RRP4 (Exosome complex component RRP4 homolog), Arabidopsis thaliana

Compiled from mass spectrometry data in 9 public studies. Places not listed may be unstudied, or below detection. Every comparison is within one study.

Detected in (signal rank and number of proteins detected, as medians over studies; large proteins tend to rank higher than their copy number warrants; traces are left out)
* cultured cells: rank 1900 of 3100 (2 studies)
* seedling: rank 3200 of 5500 (2 studies, 3100 to 3400)
* seed: rank 4300 of 7800 (1 study)
* root: rank 5000 of 7800 (2 studies, 4900 to 5100)
* whole plant: rank 5600 of 8400 (2 studies, 4200 to 7100)